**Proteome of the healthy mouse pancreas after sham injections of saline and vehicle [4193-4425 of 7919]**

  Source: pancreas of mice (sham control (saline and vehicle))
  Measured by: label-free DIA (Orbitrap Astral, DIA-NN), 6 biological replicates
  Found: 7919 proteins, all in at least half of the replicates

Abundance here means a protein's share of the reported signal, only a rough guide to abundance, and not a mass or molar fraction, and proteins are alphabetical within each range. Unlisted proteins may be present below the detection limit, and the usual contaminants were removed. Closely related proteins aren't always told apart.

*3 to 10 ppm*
ATP-binding cassette sub-family B member 6 (Abcb6); Long-chain-fatty-acid--CoA ligase 4 (Acsl4); Probable inactive tRNA-specific adenosine deaminase-like protein 3 (Adat3); Adenylosuccinate synthetase isozyme 1 (Adss1); Aftiphilin (Aftph); 1-acyl-sn-glycerol-3-phosphate acyltransferase beta (Agpat2); Angiotensinogen (Agt); A-kinase anchor protein 1, mitochondrial (Akap1).
Ankyrin-1 (Ank1); Ankyrin repeat and LEM domain-containing protein 2 (Ankle2); Rho guanine nucleotide exchange factor 18 (Arhgef18); Rho guanine nucleotide exchange factor 2 (Arhgef2); Arylsulfatase B (Arsb); Arsenite methyltransferase (As3mt); Ubiquitin-like protein ATG12 (Atg12); Calcium-transporting ATPase type 2C member 1 (Atp2c1).
Beta-1,4 N-acetylgalactosaminyltransferase 1 (B4galnt1); BCAS3 microtubule associated cell migration factor (Bcas3); Complement component C7 (C7); Carbonic anhydrase 4 (Ca4); Calpain-5 (Capn5); Calpain-7 (Capn7); Coiled-coil domain-containing protein 137 (Ccdc137); Coiled-coil domain-containing protein 186 (Ccdc186).
Coiled-coil domain-containing protein 50 (Ccdc50); H-2 class II histocompatibility antigen gamma chain (Cd74); Cdc42 effector protein 4 (Cdc42ep4); Cyclin-dependent kinase 4 (Cdk4); CUGBP Elav-like family member 2 (Celf2); Cytosolic iron-sulfur assembly component 3 (Ciao3); Protein capicua homolog (Cic); H(+)/Cl(-) exchange transporter 7 (Clcn7).
Chymase (Cma1); Carboxymethylenebutenolidase homolog (Cmbl); Metal transporter CNNM3 (Cnnm3); CCR4-NOT transcription complex subunit 10 (Cnot10); CCR4-NOT transcription complex subunit 7 (Cnot7); COMM domain-containing protein 9 (Commd9); Complexin-2 (Cplx2); Cleavage and polyadenylation specificity factor subunit 4 (Cpsf4).
Cleavage stimulation factor subunit 2 (Cstf2); Cytoplasmic tRNA 2-thiolation protein 2 (Ctu2); Cytohesin-2 (Cyth2); Death-associated protein kinase 2 (Dapk2); Triacylglycerol hydrolase DDHD2 (Ddhd2); ATP-dependent RNA helicase DDX50 (Ddx50); ATP-dependent RNA helicase DDX51 (Ddx51); ATP synthase subunit s, mitochondrial (Dmac2l).
Dynein axonemal assembly factor 10 (Dnaaf10); Dystonin (Dst); Deoxyuridine 5'-triphosphate nucleotidohydrolase (Dut); Segment polarity protein dishevelled homolog DVL-1 (Dvl1); Exocyst complex component 6 (Exoc6); Exosome complex component CSL4 (Exosc1); Exosome complex component RRP4 (Exosc2); IgG receptor FcRn large subunit p51 (Fcgrt).
Acyl-coenzyme A diphosphatase FITM2 (Fitm2); Protein farnesyltransferase subunit beta (Fntb); tRNA (cytidine(32)/guanosine(34)-2'-O)-methyltransferase (Ftsj1); Plasma alpha-L-fucosidase (Fuca2); Glucose-6-phosphatase 3 (G6pc3); Polypeptide N-acetylgalactosaminyltransferase 4 (Galnt4); Transcriptional repressor p66-beta (Gatad2b); Ganglioside-induced differentiation-associated protein 2 (Gdap2).
PDZ domain-containing protein GIPC2 (Gipc2); Gap junction beta-2 protein (Gjb2); Glomulin (Glmn); Transcription initiation factor IIA subunit 2 (Gtf2a2); Hepatoma-derived growth factor-related protein 3 (Hdgfl3); Probable helicase with zinc finger domain (Helz); 3'-5' exoribonuclease HELZ2 (Helz2); HECT-type E3 ubiquitin transferase (Herc1).
Protein HEXIM1 (Hexim1); Biotin--protein ligase (Hlcs); Interferon activated gene 207 (Ifi207); Insulin-like growth factor-binding protein 7 (Igfbp7); Interferon-inducible GTPase 1 (Iigp1); NF-kappa-B essential modulator (Ikbkg); Phosphatidylinositol 4,5-bisphosphate 5-phosphatase A (Inpp5j); Junctional cadherin 5-associated protein (Jcad).
Uncharacterized protein KIAA2013 (Kiaa2013); Kinesin-like protein KIF16B (Kif16b); Kelch domain-containing protein 4 (Klhdc4); Importin subunit alpha-1 (Kpna2); Importin subunit alpha-7 (Kpna6); DNA ligase 1 (Lig1); DNA ligase 3 (Lig3); Lysosomal cobalamin transport escort protein LMBD1 (Lmbrd1).
Leucine-rich repeat-containing protein 1 (Lrrc1); Protein LTV1 homolog (Ltv1); Complex III assembly factor LYRM7 (Lyrm7); Melanoma-associated antigen D1 (Maged2); Microtubule-associated protein 1B (Map1b); Mapk-regulated corepressor-interacting protein 1 (Mcrip1); MTOR-associated protein MEAK7 (Meak7); Lactadherin (Mfge8).
Migration and invasion enhancer 1 (Mien1); Mitochondrial inner membrane protein Mpv17 (Mpv17); Large ribosomal subunit protein uL10m (Mrpl10); Large ribosomal subunit protein uL13m (Mrpl13); Large ribosomal subunit protein bL19m (Mrpl19); Large ribosomal subunit protein uL3m (Mrpl3); Large ribosomal subunit protein uL30m (Mrpl30); Large ribosomal subunit protein uL4m (Mrpl4).
Large ribosomal subunit protein mL48 (Mrpl48); Large ribosomal subunit protein bL9m (Mrpl9); Small ribosomal subunit protein bS6m (Mrps6); Methionine-R-sulfoxide reductase B2, mitochondrial (Msrb2); Protein misato homolog 1 (Msto1); Microtubule-associated tumor suppressor 1 homolog (Mtus1); Myeloid-associated differentiation marker (Myadm); Myeloid differentiation primary response protein MyD88 (Myd88).
Myosin XVB (Myo15b); Unconventional myosin-IXb (Myo9b); Myoferlin (Myof); Probable N-acetyltransferase family 8 member 5 (Nat8f5); Nuclear cap-binding protein subunit 3 (Ncbp3); Nuclear receptor corepressor 2 (Ncor2); Negative elongation factor B (Nelfb); Nuclear factor 1 X-type (Nfix).
Nuclear factor NF-kappa-B p105 subunit (Nfkb1); 60S ribosome subunit biogenesis protein NIP7 homolog (Nip7); Nitric oxide synthase-interacting protein (Nosip); Nuclear receptor-binding protein (Nrbp1); 28S rRNA (cytosine-C(5))-methyltransferase (Nsun5); 5'-nucleotidase domain-containing protein 1 (Nt5dc1); Nuclear pore complex protein Nup133 (Nup133); Opioid growth factor receptor (Ogfr).
ORM1-like protein 3 (Ormdl3); Oxysterol-binding protein-related protein 9 (Osbpl9); Ig heavy chain V region AC38 205.12 (P06330); Poly(A)-specific ribonuclease PARN (Parn); Pyruvate dehydrogenase phosphatase regulatory subunit, mitochondrial (Pdpr); Phosphorylase b kinase regulatory subunit beta (Phkb); Phosphatidylinositol 4-kinase type 2-alpha (Pi4k2a); Phosphatidylinositol 4-phosphate 3-kinase C2 domain-containing subunit alpha (Pik3c2a).
Phosphatidylinositol 3-kinase catalytic subunit type 3 (Pik3c3); Serine/threonine-protein kinase N2 (Pkn2); Group XIIA secretory phospholipase A2 (Pla2g12a); Pleckstrin homology domain-containing family F member 1 (Plekhf1); Probable thioesterase PNKD (Pnkd); Protein O-glucosyltransferase 3 (Poglut3); DNA-directed RNA polymerase I subunit RPA1 (Polr1a); DNA-directed RNA polymerase II subunit RPB3 (Polr2c).
Protein O-mannosyl-transferase 2 (Pomt2); Serine/threonine-protein phosphatase 1 regulatory subunit 10 (Ppp1r10); Protein phosphatase 1 regulatory subunit 12B (Ppp1r12b); Serine/threonine-protein phosphatase 2A 65 kDa regulatory subunit A beta isoform (Ppp2r1b); Prominin-1 (Prom1); Proline and serine-rich protein 2 (Proser2); Serine/threonine-protein kinase PRP4 homolog (Prp4k); Proteasome subunit beta type-10 (Psmb10).
Proteasome subunit beta type-9 (Psmb9); Focal adhesion kinase 1 (Ptk2); Protein-tyrosine kinase 2-beta (Ptk2b); Pumilio homolog 1 (Pum1); Pseudouridylate synthase 7 homolog (Pus7); Periodic tryptophan protein 2 homolog (Pwp2); UPF0688 protein C1orf174 homolog (Q80WR5); Rab11 family-interacting protein 1 (Rab11fip1).
Ras-related protein Rab-32 (Rab32); Ral GTPase-activating protein subunit alpha-2 (Ralgapa2); Ral GTPase-activating protein subunit beta (Ralgapb); RNA-binding protein 15 (Rbm15); RNA-binding protein 4 (Rbm4); RNA-binding protein 42 (Rbm42); RNA-binding motif, single-stranded-interacting protein 1 (Rbms1); Retinol dehydrogenase 10 (Rdh10).
Serine/threonine-protein kinase RIO3 (Riok3); E3 ubiquitin-protein ligase RNF14 (Rnf14); RING finger protein 141 (Rnf141); Ribosome production factor 2 homolog (Rpf2); Protein SAAL1 (Saal1); Stearoyl-CoA desaturase 2 (Scd2); Selenoprotein H (Selenoh); Protein adenylyltransferase SelO, mitochondrial (Selenoo).
Heparan N-sulfatase (Sgsh); Protein Shroom2 (Shroom2); Sialoadhesin (Siglec1); Voltage-gated purine nucleotide uniporter SLC17A9 (Slc17a9); Mitochondrial coenzyme A transporter SLC25A42 (Slc25a42); Solute carrier family 26 member 6 (Slc26a6); Zinc transporter 6 (Slc30a6); CMP-sialic acid transporter (Slc35a1).
Solute carrier family 37 (Glucose-6-phosphate transporter), member 4 (Slc37a4); Zinc transporter ZIP5 (Slc39a5); Mothers against decapentaplegic homolog 2 (Smad2); SWI/SNF-related matrix-associated actin-dependent regulator of chromatin subfamily A-like protein 1 (Smarcal1); Sorting nexin-27 (Snx27); Sp110 nuclear body protein (Sp110); Cytospin-A (Specc1l); Kunitz-type protease inhibitor 2 (Spint2).
SRSF protein kinase 2 (Srpk2); StAR-related lipid transfer protein 7, mitochondrial (Stard7); Signal transducer and transcription activator 6 (Stat6); Translational activator of cytochrome c oxidase 1 (Taco1); Antigen peptide transporter 2 (Tap2); Tapasin-related protein (Tapbpl); tRNA (guanosine(18)-2'-O)-methyltransferase TARBP1 (Tarbp1); Serine/threonine-protein kinase TBK1 (Tbk1).
Transcobalamin-2 (Tcn2); Testin (Tesl1); Tuftelin-interacting protein 11 (Tfip11); Threonine synthase-like 1 (Thnsl1); THO complex subunit 6 homolog (Thoc6); Protein kish-B (Tmem167b); Trafficking protein particle complex subunit 10 (Trappc10); Trafficking protein particle complex subunit 11 (Trappc11).
E3 ubiquitin-protein ligase TRIM32 (Trim32); TRIO and F-actin-binding protein (Triobp); tRNA (adenine(58)-N(1))-methyltransferase non-catalytic subunit TRM6 (Trmt6); Hamartin (Tsc1); Tetraspanin-14 (Tspan14); Tetraspanin-7 (Tspan7); Tetratricopeptide repeat protein 33 (Ttc33); Tetratricopeptide repeat protein 39B (Ttc39b).
Ubiquitin-conjugating enzyme E2 E2 (Ube2e2); Ubiquitin-like protein 3 (Ubl3); UBX domain-containing protein 7 (Ubxn7); Uridine-cytidine kinase 1 (Uck1); Uridine phosphorylase 1 (Upp1); Ubiquinol-cytochrome c reductase complex assembly factor 2 (Uqcc2); Ubiquitin carboxyl-terminal hydrolase 38 (Usp38); Ubiquitin carboxyl-terminal hydrolase 8 (Usp8).
U3 small nucleolar RNA-associated protein 18 homolog (Utp18); Vesicle-associated membrane protein 4 (Vamp4); Protein virilizer homolog (Virma); Vacuolar protein sorting-associated protein 37B (Vps37b); Vacuolar protein sorting-associated protein 41 homolog (Vps41); Ribosome biogenesis protein WDR12 (Wdr12); WD repeat-containing protein 18 (Wdr18); Xylulose kinase (Xylb).
Zinc finger RNA-binding protein (Zfr).